## Mafg (Transcription factor MafG) in Mus musculus [O54790]

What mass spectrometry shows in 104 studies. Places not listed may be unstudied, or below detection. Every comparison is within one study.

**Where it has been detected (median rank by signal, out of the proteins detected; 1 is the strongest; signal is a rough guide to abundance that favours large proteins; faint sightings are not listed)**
hepatoma cells | #1800 of 8600 (1 study)
blood basophils | #1400 of 3700 (1 study)
mast cells | #1900 of 6600 (1 study)
microglia | #2200 of 6700 (6 studies, 1600 to 4300)
bone marrow neutrophils | #1800 of 4000 (3 studies, 1600 to 2600)
hematopoietic progenitor cells | #2300 of 6600 (1 study)
pancreatic cancer cells | #2400 of 7100 (1 study)
liver sinusoidal endothelial cells | #2300 of 6500 (1 study)
pancreatic cancer organoids | #2100 of 5100 (1 study)
lung neutrophils | #1900 of 3800 (1 study)
ML-1 cells | #2600 of 7000 (1 study)
peritoneal macrophages | #2700 of 6800 (1 study)
Neuro-2a cells | #2900 of 7200 (2 studies, 1800 to 4000)
J774A.1 cells | #2700 of 5900 (1 study)
cultured microglia | #2900 of 7000 (1 study)
AML cells | #2700 of 5600 (1 study)
pelvis | #2900 of 6100 (1 study)
CD4+ T cells | #3300 of 7500 (2 studies, 2700 to 3900)
embryonic stem cells | #3100 of 6600 (6 studies, 2000 to 4400)
femur | #3000 of 6200 (1 study)
Hoxb8-derived neutrophils | #2400 of 3900 (1 study)
LM3 cells | #3000 of 5800 (1 study)
blood myeloid cells | #3100 of 6000 (1 study)
forearm bone | #3200 of 6400 (1 study)
fetal liver HSPCs | #2500 of 3800 (1 study)
cytotoxic T cells | #3200 of 6300 (2 studies, 3000 to 3500)
LLC cells | #3000 of 5500 (1 study)
lung tumor | #2800 of 4400 (1 study)
GT1-7 cells | #2700 of 4200 (1 study)
bone marrow inflammatory monocytes | #3500 of 6700 (1 study)
BMA3.1A7 cells | #3200 of 5500 (1 study)
liver | #3600 of 7200 (4 studies, 3000 to 6000)
heart | #3000 of 4900 (1 study)
RAW264.7 cells | #3300 of 5700 (2 studies, 3100 to 3500)
BV-2 cells | #3600 of 7100 (2 studies, 3600 to 3700)
C2C12 cells | #3800 of 7200 (1 study)
IMG microglial cells | #4200 of 8100 (1 study)
spleen | #4000 of 7500 (3 studies, 2500 to 6300)
Ba/F3 cells | #3600 of 5700 (1 study)
neural stem cells | #3900 of 6500 (2 studies, 2500 to 5300)
bone marrow-derived macrophages | #4100 of 7100 (4 studies, 3300 to 5200)
lung | #4700 of 9100 (3 studies, 3500 to 5100)
spinal cord macrophages | #4500 of 8400 (1 study)
CD8+ T cells | #4200 of 7400 (4 studies, 3000 to 5100)
embryonic fibroblasts | #4200 of 7300 (4 studies, 1500 to 5000)
fibroblasts | #4400 of 7900 (1 study)
B16-F10 cells | #4400 of 7400 (1 study)
immortalized bone marrow-derived macrophages | #4100 of 6300 (1 study)
B16 cells | #3900 of 5600 (1 study)
T cells | #4500 of 7400 (1 study)
cortical neurons | #4100 of 6000 (3 studies, 3700 to 5000)
E0771 cells | #4100 of 6000 (1 study)
blood progenitor cells | #4800 of 8300 (1 study)
Th2 cells | #4500 of 7200 (1 study)
tenocytes | #4100 of 6200 (1 study)
cerebral cortex | #4200 of 6300 (1 study)
pluripotent stem cells | #4500 of 7000 (1 study)
splenic red pulp macrophages | #4300 of 6400 (1 study)
glomerulus | #4700 of 7400 (2 studies, 4200 to 5100)
kidney glomerulus | #5200 of 8800 (1 study)
glomeruli | #5600 of 9700 (1 study)
anterior presomitic mesoderm | #4900 of 7500 (1 study)
pancreas | #5100 of 7900 (1 study)
posterior presomitic mesoderm | #5000 of 7400 (1 study)
Hepa 1-6 cells | #5200 of 7800 (1 study)
somites | #5200 of 7500 (1 study)

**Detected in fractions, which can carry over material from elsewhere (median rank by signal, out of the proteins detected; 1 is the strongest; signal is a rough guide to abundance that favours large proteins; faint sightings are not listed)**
embryonic stem cells, mitotic chromosomes | #570 of 3100 (1 study)
C2C12 cells, nucleus | #990 of 5800 (1 study)
embryonic stem cells, chromatin | #1500 of 6100 (2 studies, 860 to 2100)
embryonic stem cells, nucleus | #1700 of 6700 (1 study)

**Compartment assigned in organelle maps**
nuclear chromatin | E14TG2a cells
chromatin | E14TG2a cells

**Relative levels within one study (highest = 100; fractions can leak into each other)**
microglia 100, cultured microglia 31, BV-2 cells 20
fractions of neural stem cells: nucleus 100, whole 23, cytosol 13

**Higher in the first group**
primary B cells from mouse lymph nodes, activated in culture | rapamycin vs no rapamycin, both with anti-IgM + anti-CD40 + IL-4 | 2x (n=3)
primary B cells from mouse lymph nodes | activated vs naive | 3.6x (n=3)
CD19+ B cells sorted from lymph nodes of adult C57BL/6 mice | LPS and IL-4 (24 h) vs naive | 2.1x (n=3)
B cells purified from lymph nodes of adult C57BL/6 mice | anti-CD40 + IL-4 (40 h) vs naive | 2.7x (n=3)
B cells purified from lymph nodes of adult C57BL/6 mice | anti-IgM + anti-CD40 + IL-4 (40 h) vs naive | 2.3x (n=3)
B cells purified from lymph nodes of adult C57BL/6 mice | anti-IgM + IL-4 (40 h) vs naive | 3x (n=3)
primary CD4+ T cells from mice transduced with an empty vector | CD3/CD28 activation for 24 h vs non-stimulated, empty vector | 1.8x (n=4)
CD8+ T cells from wild-type mice | CD3/CD28 stimulation for 48 h vs not stimulated, Foxk1 knockout | 2.4x (n=4)
mouse embryonic stem cell-derived gastruloids | 48 h vs 0 h | 2.3x (n=3)
mouse embryonic stem cell-derived gastruloids | 72 h vs 0 h | 1.7x (n=3)
mouse Hepa1-6 hepatoma cells | 6-AN/Cys@ZIF-8 (24 h) vs untreated | 2.4x (n=4)
neutrophils differentiated from mouse Hoxb8 cells for 4 days vs mouse Hoxb8 cell-derived progenitors, before differentiation | day 4 neutrophils vs day 0 progenitors, control cells | 3.3x (n=3)
immortalized mouse macrophages (wild type) | LPS (6 h) vs untreated | 2.2x (n=3)
immortalized mouse macrophages with CRISPR MARCKS knockout | LPS (6 h) vs untreated, in MARCKS knockout cells | 2.8x (n=3)
intestinal epithelial cells isolated from the colon of mice | wild-type Citrobacter rodentium infection vs uninfected | 1.5x (n=2)
mouse kidney medullary (KM) cells | ethanol vs untreated, in wild-type cells | quantified only in WT EtOH (n=3)
mouse kidney medullary (KM) cells | ethanol vs untreated, in Bbs4 knockout cells | quantified only in Bbs4 KO EtOH (n=3)
mouse MBEC4 brain microvascular endothelial cells | low arginine vs normal arginine medium, both with DMSO | 1.6x (n=3)
mouse MBEC4 brain microvascular endothelial cells | low arginine vs normal arginine medium, both with GCN2iB | 1.6x (n=3)
mouse embryonic fibroblast (MEF) cells | osmotic stress (sucrose 450 mosm/L, 24 h) vs control medium, both mock transfected | 3.4x (n=5)
mouse embryonic fibroblast (MEF) cells | osmotic stress (sucrose 450 mosm/L, 24 h) vs control medium, both Bpgm knockdown | 2x (n=5)
mouse MH22a hepatoma cells | tirapazamine-resistant subline (kept in 5 µM tirapazamine) vs parental line | 1.4x (n=3)
pancreas of mice | cerulein-induced acute pancreatitis vs sham | 1.8x (n=6)

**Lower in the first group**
mouse Ba/F3 pro-B cells expressing JAK2 V617F | Ybx1 shRNA knockdown vs non-targeting shRNA | 1.5x (n=4)
in vitro activated cytotoxic T lymphocytes from mouse, maintained in IL-2 | Usp30 knockout vs wild type, both restimulated with anti-CD3 for 4.5 h plus cycloheximide | 1.7x (n=4)
in vitro activated cytotoxic T lymphocytes from mouse, maintained in IL-2 | cycloheximide vs none, during 4.5 h anti-CD3 restimulation, Usp30 knockout | 1.6x (n=4)
mouse E14Tg2a embryonic stem cells | 2iL to serum/LIF for 3 days vs 2iL | 1.9x (n=3)
mouse E14Tg2a embryonic stem cells | 2iL to serum/LIF for 7 days vs 2iL | 1.6x (n=3)
in vitro cultured undifferentiated spermatogonia from mouse testis | retinoic acid (36 h) vs untreated | 1.3x (n=3)

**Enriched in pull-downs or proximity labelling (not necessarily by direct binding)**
mitotic lysate pellet of metaphase-arrested mouse E14Tg2a embryonic stem cells | flow-sorted mitotic chromosomes vs mitotic lysate pellet | 14x (n=3)
biotinylated proteins captured from hippocampal CA1 pyramidal neurons of mice | PSD95 intrabody-TurboID vs control TurboID, wild-type mice, 6 months | 2.4x (n=4)
biotinylated proteins captured from hippocampal CA1 pyramidal neurons of mice | PSD95 intrabody-TurboID vs control TurboID, AppNL-G-F mice, 6 months | 2.8x (n=4)
streptavidin pull-downs of biotinylated proteins from S-phase synchronized mouse NIH3T3 cells | POLE3-TurboID pull-down vs control | quantified only in POLE3 (n=2)

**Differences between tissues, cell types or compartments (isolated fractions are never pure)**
mouse neural stem cells | nucleus vs whole cell input | 4.3x higher (n=4)
mouse neural stem cells | nucleus vs cytosol | 7.5x higher (n=4)